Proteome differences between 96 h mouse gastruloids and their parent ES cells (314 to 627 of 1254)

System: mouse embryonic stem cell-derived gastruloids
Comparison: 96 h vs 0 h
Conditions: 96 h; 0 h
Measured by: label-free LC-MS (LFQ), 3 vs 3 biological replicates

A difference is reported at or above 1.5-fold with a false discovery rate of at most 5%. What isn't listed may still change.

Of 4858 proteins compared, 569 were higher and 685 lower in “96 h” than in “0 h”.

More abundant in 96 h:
Psme2 Proteasome activator complex subunit 2: 2.5×, 3/3 agree
Maged1 Melanoma-associated antigen D1: 2.5×, 3/3 agree
Obsl1 Obscurin-like protein 1: 2.5×, 3/3 agree
Nnt NAD(P) transhydrogenase, mitochondrial: 2.4×, 3/3 agree
Pafah1b2 Platelet-activating factor acetylhydrolase IB subunit alpha2: 2.4×, 3/3 agree
Tsr2 Pre-rRNA-processing protein TSR2 homolog: 2.4×, 3/3 agree
Serpinh1 Serpin H1: 2.4×, 3/3 agree
Zcchc3 Zinc finger CCHC domain-containing protein 3: 2.4×, 3/3 agree
Rbm4 RNA-binding protein 4: 2.4×, 3/3 agree
Eif4g3 Eukaryotic translation initiation factor 4 gamma 3: 2.4×, 3/3 agree
Cdk4 Cyclin-dependent kinase 4: 2.4×, 3/3 agree
Oga Protein O-GlcNAcase: 2.4×, 3/3 agree
Cript Cysteine-rich PDZ-binding protein: 2.4×, 3/3 agree
Dhdh Trans-1,2-dihydrobenzene-1,2-diol dehydrogenase: 2.4×, 3/3 agree
Mex3a Mex3 RNA binding family member A: 2.4×, 3/3 agree
Cand2 Cullin-associated NEDD8-dissociated protein 2: 2.4×, 3/3 agree
Elp6 Elongator complex protein 6: 2.3×, 3/3 agree
Cbr3 Carbonyl reductase [NADPH] 3: 2.3×, 3/3 agree
Mapre2 Microtubule-associated protein RP/EB family member 2: 2.3×, 3/3 agree
Sdf2 Stromal cell-derived factor 2: 2.3×, 3/3 agree
Gtf2i General transcription factor II-I: 2.3×, 3/3 agree
Cask Peripheral plasma membrane protein CASK: 2.3×, 3/3 agree
Rap1gds1 Rap1 GTPase-GDP dissociation stimulator 1: 2.3×, 3/3 agree
Gm45808 Predicted gene 45808: 2.3×, 3/3 agree
Zmynd8 Zinc finger, MYND-type containing 8: 2.3×, 3/3 agree
Atg4b Cysteine protease ATG4B: 2.3×, 3/3 agree
Map2k2 Dual specificity mitogen-activated protein kinase kinase 2: 2.3×, 3/3 agree
Ank3 Ankyrin-3: 2.3×, 3/3 agree
Zfp36l2 mRNA decay activator protein ZFP36L2: 2.3×, 3/3 agree
H2bu2/H2bc26/H2bc21 H2B.U histone 2: 2.3×, 3/3 agree
Carhsp1 Calcium-regulated heat stable protein 1: 2.3×, 3/3 agree
Dock7 Dedicator of cytokinesis protein 7: 2.2×, 3/3 agree
Gusb Beta-glucuronidase: 2.2×, 3/3 agree
Tpm4 Tropomyosin alpha-4 chain: 2.2×, 3/3 agree
Tfap4 BHLH domain-containing protein: 2.2×, 3/3 agree
Inppl1 Phosphatidylinositol 3,4,5-trisphosphate 5-phosphatase 2: 2.2×, 3/3 agree
Hm13 Signal peptide peptidase: 2.2×, 3/3 agree
Custos Protein CUSTOS: 2.2×, 3/3 agree
Tpm2 Tpm2 protein: 2.2×, 3/3 agree
Znf687 Zinc finger protein 687: 2.2×, 3/3 agree
Tor3a Torsin-3A: 2.2×, 3/3 agree
Hgh1 Protein HGH1 homolog: 2.2×, 3/3 agree
Cxadr Coxsackievirus and adenovirus receptor homolog: 2.2×, 3/3 agree
Arxes2/Arxes1 Adipocyte-related X-chromosome expressed sequence 2: 2.2×, 3/3 agree
Dgcr8 Microprocessor complex subunit DGCR8: 2.2×, 3/3 agree
Lsm6 U6 snRNA-associated Sm-like protein LSm6: 2.2×, 3/3 agree
Lef1 Lymphoid enhancer-binding factor 1: 2.2×, 3/3 agree
Lgalsl Galectin-related protein: 2.2×, 3/3 agree
Hspa13 Heat shock 70 kDa protein 13: 2.2×, 3/3 agree
Uhrf1 E3 ubiquitin-protein ligase UHRF1: 2.2×, 3/3 agree
Znf326 DBIRD complex subunit ZNF326: 2.2×, 3/3 agree
Rps6ka3 Ribosomal protein S6 kinase alpha-3: 2.1×, 3/3 agree
Dctn3 Dynactin subunit 3: 2.1×, 3/3 agree
Epdr1 Mammalian ependymin-related protein 1: 2.1×, 3/3 agree
Pgap1 GPI inositol-deacylase: 2.1×, 3/3 agree
Lin28a Protein lin-28 homolog A: 2.1×, 3/3 agree
Sec11a Signal peptidase complex catalytic subunit SEC11A: 2.1×, 3/3 agree
Ubqln2 Ubiquilin-2: 2.1×, 3/3 agree
Pithd1 PITH domain-containing protein 1: 2.1×, 3/3 agree
Eif1/Eif1b Eukaryotic translation initiation factor 1: 2.1×, 3/3 agree
Psrc1 Proline/serine-rich coiled-coil protein 1: 2.1×, 3/3 agree
Scly Selenocysteine lyase: 2.1×, 3/3 agree
Hmgcs1 Hydroxymethylglutaryl-CoA synthase, cytoplasmic: 2.1×, 3/3 agree
Strbp Spermatid perinuclear RNA-binding protein: 2.1×, 3/3 agree
Anxa3 Annexin A3: 2.1×, 3/3 agree
Txndc9 Thioredoxin domain-containing protein 9: 2.1×, 3/3 agree
Bcar1 Breast cancer anti-estrogen resistance protein 1: 2.1×, 3/3 agree
Arpc1a Actin-related protein 2/3 complex subunit 1A: 2.1×, 3/3 agree
Casp3 Caspase-3: 2.1×, 3/3 agree
Nisch Nischarin: 2.1×, 3/3 agree
Elp4 Elongator complex protein 4: 2.1×, 3/3 agree
Coa3 Cytochrome c oxidase assembly factor 3 homolog, mitochondrial: 2.1×, 3/3 agree
Ldb1 LIM domain-binding protein 1: 2.1×, 3/3 agree
Trim32 E3 ubiquitin-protein ligase TRIM32: 2.1×, 3/3 agree
Psmf1 Proteasome inhibitor PI31 subunit: 2.1×, 3/3 agree
Coro7 Coronin-7: 2×, 3/3 agree
Tbc1d17 TBC1 domain family member 17: 2×, 3/3 agree
Aagab Alpha- and gamma-adaptin-binding protein p34: 2×, 3/3 agree
Sqle Squalene monooxygenase: 2×, 3/3 agree
Cyria CYFIP-related Rac1 interactor A: 2×, 3/3 agree
Yeats2 YEATS domain-containing protein 2: 2×, 3/3 agree
Man2a1 Alpha-mannosidase 2: 2×, 3/3 agree
Cep170 Centrosomal protein of 170 kDa: 2×, 3/3 agree
Slc39a10 Zinc transporter ZIP10: 2×, 3/3 agree
Top2b DNA topoisomerase 2-beta: 2×, 3/3 agree
Xrn1 5'-3' exoribonuclease 1: 2×, 3/3 agree
Nt5dc2 5'-nucleotidase domain containing 2: 2×, 3/3 agree
Sco2 Protein SCO2 homolog, mitochondrial: 2×, 3/3 agree
Tspan13 Tetraspanin-13: 2×, 3/3 agree
Apeh Acylamino-acid-releasing enzyme: 2×, 3/3 agree
Znf593 Zinc finger protein 593: 2×, 3/3 agree
Pom121 Nuclear envelope pore membrane protein POM 121: 2×, 3/3 agree
Gja1 Gap junction alpha-1 protein: 2×, 3/3 agree
Hp1bp3 Heterochromatin protein 1-binding protein 3: 2×, 3/3 agree
Chd7 Chromodomain-helicase-DNA-binding protein 7: 2×, 3/3 agree
Flnc Filamin-C: 2×, 3/3 agree
Lamp2 Lysosome-associated membrane glycoprotein 2: 2×, 3/3 agree
Nxn Nucleoredoxin: 2×, 3/3 agree
Znf771 Zinc finger protein 771: 2×, 3/3 agree
Tmem43 Transmembrane protein 43: 2×, 3/3 agree

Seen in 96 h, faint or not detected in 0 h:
Timm10b Mitochondrial import inner membrane translocase subunit Tim10 B: 3/3 replicates
Vcan Versican core protein: 3/3 replicates
Pde5a cGMP-specific 3',5'-cyclic phosphodiesterase: 3/3 replicates
Poglut3 Protein O-glucosyltransferase 3: 3/3 replicates
Ankrd10 Ankyrin repeat domain-containing protein 10: 3/3 replicates
Txnrd2 Thioredoxin reductase 2, mitochondrial: 3/3 replicates
Ap3b2 AP-3 complex subunit beta-2: 3/3 replicates
Pcdh1 Protocadherin 1: 3/3 replicates
Stx5 Syntaxin-5: 3/3 replicates
Hook3 Protein Hook homolog 3: 3/3 replicates
Gatad1 GATA zinc finger domain-containing protein 1: 3/3 replicates
Cnnm3 Metal transporter CNNM3: 3/3 replicates
Gyg1 Glycogenin-1: 3/3 replicates
Kat2a Histone acetyltransferase KAT2A: 3/3 replicates
Bach1 Transcription regulator protein BACH1: 3/3 replicates
Galnt3 Polypeptide N-acetylgalactosaminyltransferase 3: 3/3 replicates
Palld Palladin: 3/3 replicates
Dpy19l1 Protein C-mannosyl-transferase DPY19L1: 3/3 replicates
Cnot6 CCR4-NOT transcription complex subunit 6: 3/3 replicates
Gap43 Neuromodulin: 3/3 replicates
Fbxl12 F-box/LRR-repeat protein 12: 3/3 replicates
Parp12 Protein mono-ADP-ribosyltransferase PARP12: 3/3 replicates
Rcbtb2 RCC1 and BTB domain-containing protein 2: 3/3 replicates
Cxxc5 CXXC-type zinc finger protein 5: 3/3 replicates
Tceal8 Transcription elongation factor A protein-like 8: 3/3 replicates
Znf423/Znf521 Zinc finger protein 423: 3/3 replicates
Cachd1 VWFA and cache domain-containing protein 1: 3/3 replicates
Vamp4 Vesicle-associated membrane protein 4: 3/3 replicates
Eif4ebp2 Eukaryotic translation initiation factor 4E-binding protein 2: 3/3 replicates
Tbc1d5 TBC1 domain family member 5: 3/3 replicates
Gli3 Transcriptional activator GLI3: 3/3 replicates
R3hcc1 R3H and coiled-coil domain-containing protein 1: 3/3 replicates
Trim26 Tripartite motif-containing protein 26: 3/3 replicates
Gbx2 Homeobox protein GBX-2: 3/3 replicates
Lrch3 DISP complex protein LRCH3: 3/3 replicates
Sox3/Sox21/Sox1 Transcription factor SOX-3: 3/3 replicates
Rgma Repulsive guidance molecule A: 3/3 replicates
Zfp41 Zinc finger protein 41: 3/3 replicates
Stxbp4 Syntaxin-binding protein 4: 3/3 replicates
Lpar2 Lysophosphatidic acid receptor 2: 3/3 replicates
Eml3 Echinoderm microtubule-associated protein-like 3: 3/3 replicates

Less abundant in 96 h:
Kank2 KN motif and ankyrin repeat domain-containing protein 2: 3.2×, 2/2 agree
Mtrr Methionine synthase reductase: 3.2×, 2/2 agree
Bclaf3 BCLAF1 and THRAP3 family member 3: 3.2×, 3/3 agree
Hebp1 Heme-binding protein 1: 3.2×, 3/3 agree
Zc3hav1 Zinc finger CCCH-type antiviral protein 1: 3.1×, 3/3 agree
Usp48 Ubiquitin carboxyl-terminal hydrolase 48: 3.1×, 3/3 agree
Smtnl2 Smoothelin-like protein 2: 3.1×, 3/3 agree
Slc2a3 Solute carrier family 2, facilitated glucose transporter member 3: 3.1×, 3/3 agree
Dppa2 Developmental pluripotency-associated protein 2: 3.1×, 2/2 agree
Gm6871 Predicted gene 6871: 3.1×, 2/2 agree
Hk1 Hexokinase-1: 3.1×, 3/3 agree
Golga4 Golgin subfamily A member 4: 3.1×, 3/3 agree
Apobec3 DNA dC->dU-editing enzyme APOBEC-3: 3.1×, 3/3 agree
Slc7a3 Cationic amino acid transporter 3: 3.1×, 3/3 agree
Palm3 Paralemmin-3: 3.1×, 2/2 agree
Sun1 SUN domain-containing protein 1: 3.1×, 3/3 agree
Pecr Peroxisomal trans-2-enoyl-CoA reductase: 3.1×, 3/3 agree
Ddah2 Putative hydrolase DDAH2: 3×, 3/3 agree
Csrp2 Cysteine and glycine-rich protein 2: 3×, 3/3 agree
Stat3 Signal transducer and activator of transcription 3: 3×, 3/3 agree
Tasor Protein TASOR: 3×, 3/3 agree
Eif4a2 Eukaryotic initiation factor 4A-II: 2.9×, 3/3 agree
Esyt1 Extended synaptotagmin-1: 2.9×, 3/3 agree
Ranbp17 Ran-binding protein 17: 2.9×, 3/3 agree
Gfpt2 Glutamine--fructose-6-phosphate aminotransferase [isomerizing] 2: 2.9×, 3/3 agree
Hmces Abasic site processing protein HMCES: 2.9×, 3/3 agree
Tubb3 Tubulin beta-3 chain: 2.8×, 3/3 agree
Bin2 Bridging integrator 2: 2.8×, 2/2 agree
Acot9/Acot10 Acyl-coenzyme A thioesterase 9, mitochondrial: 2.8×, 3/3 agree
Acaa2 3-ketoacyl-CoA thiolase, mitochondrial: 2.8×, 3/3 agree
Ddah1 N(G),N(G)-dimethylarginine dimethylaminohydrolase 1: 2.7×, 3/3 agree
Stmn1 Stathmin: 2.7×, 3/3 agree
Slc6a6 Sodium- and chloride-dependent taurine transporter: 2.7×, 3/3 agree
Enah Protein enabled homolog: 2.7×, 3/3 agree
Hirip3 HIRA-interacting protein 3: 2.7×, 3/3 agree
Myadm Myeloid-associated differentiation marker: 2.7×, 3/3 agree
Lactb2 Endoribonuclease LACTB2: 2.7×, 3/3 agree
Lasp1 LIM and SH3 domain protein 1: 2.7×, 3/3 agree
Lamc1 Laminin subunit gamma-1: 2.7×, 3/3 agree
Dnajc21 DnaJ homolog subfamily C member 21: 2.7×, 3/3 agree
Hdhd5 Haloacid dehalogenase-like hydrolase domain-containing 5: 2.6×, 3/3 agree
Flot2 Flotillin-2: 2.6×, 3/3 agree
Hmmr Hyaluronan mediated motility receptor: 2.6×, 3/3 agree
Plec Plectin: 2.6×, 3/3 agree
Anxa6 Annexin A6: 2.6×, 3/3 agree
Niban2 Protein Niban 2: 2.6×, 3/3 agree
Wnk3 Serine/threonine-protein kinase WNK3: 2.6×, 3/3 agree
Hibadh 3-hydroxyisobutyrate dehydrogenase, mitochondrial: 2.6×, 3/3 agree
Asrgl1 Isoaspartyl peptidase/L-asparaginase: 2.6×, 3/3 agree
Prxl2a Peroxiredoxin-like 2A: 2.6×, 3/3 agree
Fkbp5 Peptidyl-prolyl cis-trans isomerase FKBP5: 2.5×, 3/3 agree
Pdcl Phosducin-like protein: 2.5×, 3/3 agree
Psph Phosphoserine phosphatase: 2.5×, 3/3 agree
Scpep1 Retinoid-inducible serine carboxypeptidase: 2.5×, 3/3 agree
Pycr1 Pyrroline-5-carboxylate reductase 1, mitochondrial: 2.5×, 3/3 agree
Gmfg Glia maturation factor gamma: 2.5×, 2/2 agree
Chmp2a Charged multivesicular body protein 2a: 2.5×, 3/3 agree
Ftl1 Ferritin light chain 1: 2.5×, 3/3 agree
Stag1 Cohesin subunit SA-1: 2.5×, 3/3 agree
Jade1 Protein Jade-1: 2.5×, 3/3 agree
Rab5b Ras-related protein Rab-5B: 2.5×, 3/3 agree
Suz12 Polycomb protein Suz12: 2.5×, 3/3 agree
As3mt Arsenite methyltransferase: 2.5×, 3/3 agree
Slc39a4 Zinc transporter ZIP4: 2.5×, 2/2 agree
Lap3 Cytosol aminopeptidase: 2.4×, 3/3 agree
Tefm Transcription elongation factor, mitochondrial: 2.4×, 3/3 agree
Pycard Apoptosis-associated speck-like protein containing a CARD: 2.4×, 3/3 agree
Plcb3 1-phosphatidylinositol 4,5-bisphosphate phosphodiesterase beta-3: 2.4×, 3/3 agree
Lima1 LIM domain and actin-binding protein 1: 2.4×, 3/3 agree
Coq6 Ubiquinone biosynthesis monooxygenase COQ6, mitochondrial: 2.4×, 3/3 agree
Gnpnat1 Glucosamine 6-phosphate N-acetyltransferase: 2.4×, 3/3 agree
Sod2 Superoxide dismutase [Mn], mitochondrial: 2.4×, 3/3 agree
Lrp2 Low-density lipoprotein receptor-related protein 2: 2.4×, 3/3 agree
Brwd1 Bromodomain and WD repeat-containing protein 1: 2.4×, 3/3 agree
Wdr76 WD repeat-containing protein 76: 2.4×, 3/3 agree
Ash2l Set1/Ash2 histone methyltransferase complex subunit ASH2: 2.3×, 3/3 agree
Pipox Peroxisomal sarcosine oxidase: 2.3×, 3/3 agree
Spg7 Mitochondrial inner membrane m-AAA protease component paraplegin: 2.3×, 3/3 agree
Eed Polycomb protein EED: 2.3×, 3/3 agree
Esco2 N-acetyltransferase ESCO2: 2.3×, 3/3 agree
Acadm Medium-chain specific acyl-CoA dehydrogenase, mitochondrial: 2.3×, 3/3 agree
Eml2 Echinoderm microtubule-associated protein-like 2: 2.3×, 3/3 agree
Igfbp2 Insulin-like growth factor-binding protein 2: 2.3×, 3/3 agree
Arih2 E3 ubiquitin-protein ligase ARIH2: 2.3×, 3/3 agree
Stmn2 Stathmin-2: 2.3×, 3/3 agree
Asns Asparagine synthetase [glutamine-hydrolyzing]: 2.3×, 3/3 agree
Glrx Glutaredoxin-1: 2.3×, 3/3 agree
Ckmt1 Creatine kinase U-type, mitochondrial: 2.3×, 3/3 agree
Aldh6a1 Methylmalonate-semialdehyde/malonate-semialdehyde dehydrogenase [acylating], mitochondrial: 2.3×, 3/3 agree
Znf655 Zinc finger protein 655: 2.3×, 3/3 agree
Trim28 Transcription intermediary factor 1-beta: 2.3×, 3/3 agree
Incenp Inner centromere protein: 2.3×, 3/3 agree
Tagln2 Transgelin-2: 2.2×, 3/3 agree
Shmt2 Serine hydroxymethyltransferase, mitochondrial: 2.2×, 3/3 agree
Akap1 A-kinase anchor protein 1, mitochondrial: 2.2×, 3/3 agree
Pnpo Pyridoxine-5'-phosphate oxidase: 2.2×, 3/3 agree
Oxnad1 Oxidoreductase NAD-binding domain-containing protein 1: 2.2×, 3/3 agree
Ezh2 Histone-lysine N-methyltransferase EZH2: 2.2×, 3/3 agree
Ears2 Nondiscriminating glutamyl-tRNA synthetase EARS2, mitochondrial: 2.2×, 3/3 agree
Pgm2 Phosphopentomutase: 2.2×, 3/3 agree
Idh2 Isocitrate dehydrogenase [NADP], mitochondrial: 2.2×, 3/3 agree

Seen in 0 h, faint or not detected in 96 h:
Prkaa2 5'-AMP-activated protein kinase catalytic subunit alpha-2: 3/3 replicates
Sigirr Single Ig IL-1-related receptor: 3/3 replicates
Fbxo6 F-box only protein 6: 3/3 replicates
Pcif1 mRNA (2'-O-methyladenosine-N(6)-)-methyltransferase: 3/3 replicates
Manba Beta-mannosidase: 3/3 replicates
Cdyl Chromodomain Y-like protein: 3/3 replicates
rp9 Retinitis pigmentosa 9 protein homolog: 3/3 replicates
Acbd5 Acyl-CoA-binding domain-containing protein 5: 3/3 replicates
Plekhg5 Pleckstrin homology domain-containing family G member 5: 3/3 replicates
Gm10439 Predicted gene 10439: 3/3 replicates
Dnajc6 Auxilin: 3/3 replicates
Scrn1 Secernin-1: 3/3 replicates
Pgam2 Phosphoglycerate mutase 2: 3/3 replicates
Pvr Cd155: 3/3 replicates
Zfp640 KRAB zinc finger protein 6D: 3/3 replicates
Selenbp2/Selenbp1 Selenium-binding protein 2: 3/3 replicates
Slc20a1 Sodium-dependent phosphate transporter 1: 3/3 replicates
Krt19 Keratin, type I cytoskeletal 19: 3/3 replicates
Padi2 Protein-arginine deiminase type-2: 3/3 replicates
Znf710/Znf366 Zinc finger protein 710: 3/3 replicates
Ptk2b Protein-tyrosine kinase 2-beta: 3/3 replicates
Pla2g6 85/88 kDa calcium-independent phospholipase A2: 3/3 replicates
Slc25a40 Mitochondrial glutathione transporter SLC25A40: 3/3 replicates
Arhgap8 Rho GTPase-activating protein 8: 3/3 replicates
Snupn Snurportin-1: 3/3 replicates
Rchy1 RING finger and CHY zinc finger domain-containing protein 1: 3/3 replicates
Syce1 Synaptonemal complex central element protein 1: 3/3 replicates
Cdyl2 Chromodomain Y-like protein 2: 3/3 replicates
Ggact Gamma-glutamylaminecyclotransferase: 3/3 replicates
Exd2 Exonuclease 3'-5' domain-containing protein 2: 3/3 replicates
Bicral BRD4-interacting chromatin-remodeling complex-associated protein-like: 3/3 replicates
Bdh2 Dehydrogenase/reductase SDR family member 6: 3/3 replicates
Trmt13 tRNA:m(4)X modification enzyme TRM13 homolog: 3/3 replicates
Ralgapb Ral GTPase-activating protein subunit beta: 3/3 replicates
Fbxo3 F-box only protein 3: 3/3 replicates
Fam83d Protein FAM83D: 3/3 replicates
Jam2 Junctional adhesion molecule B: 3/3 replicates
Als2 Alsin: 3/3 replicates
Npepl1 Probable aminopeptidase NPEPL1: 3/3 replicates
Cnp 2',3'-cyclic-nucleotide 3'-phosphodiesterase: 3/3 replicates
Prdm2 PR domain zinc finger protein 2: 3/3 replicates
B4galnt3 Beta-1,4-N-acetylgalactosaminyltransferase 3: 3/3 replicates
Zfp640: 3/3 replicates
Spry4 Protein sprouty homolog 4: 3/3 replicates
Phrf1 PHD and RING finger domain-containing protein 1: 3/3 replicates
Sap30l Histone deacetylase complex subunit SAP30L: 3/3 replicates
Shfl Shiftless antiviral inhibitor of ribosomal frameshifting protein homolog: 3/3 replicates
Tmppe Transmembrane protein with metallophosphoesterase domain: 3/3 replicates
Sap25 Histone deacetylase complex subunit SAP25: 3/3 replicates
Folr1 Folate receptor alpha: 3/3 replicates
Otud6a OTU domain-containing protein 6A: 3/3 replicates
Zfyve1 Zinc finger FYVE domain-containing protein 1: 3/3 replicates
Gm9 Predicted gene 9: 3/3 replicates
Tbc1d9b TBC1 domain family member 9B: 3/3 replicates
Mef2d Myocyte-specific enhancer factor 2D: 3/3 replicates
Eea1 Early endosome antigen 1: 3/3 replicates
Nlrp4f NACHT, LRR and PYD domains-containing protein 4F: 3/3 replicates
Bcap29 B-cell receptor-associated protein 29: 3/3 replicates
Mtm1 Myotubularin: 3/3 replicates
Inf2 Inverted formin-2: 3/3 replicates
Arhgap19 Rho GTPase-activating protein 19: 3/3 replicates
Tet2 Methylcytosine dioxygenase TET2: 3/3 replicates
Ctsc Dipeptidyl peptidase 1: 3/3 replicates
Pnkd Paroxysmal nonkinesiogenic dyskinesia: 3/3 replicates
H2rsp HAI-2 related small peptide: 3/3 replicates
Afap1 Actin filament-associated protein 1: 3/3 replicates
Slc67a1 Solute carrier family 22 member 18: 3/3 replicates
Agfg2 Arf-GAP domain and FG repeat-containing protein 2: 3/3 replicates
Nkapd1 NKAP domain containing 1: 3/3 replicates
Lamb2 Laminin subunit beta-2: 3/3 replicates
Ooep Oocyte-expressed protein homolog: 3/3 replicates
Zfp975 Predicted gene, EG434179: 3/3 replicates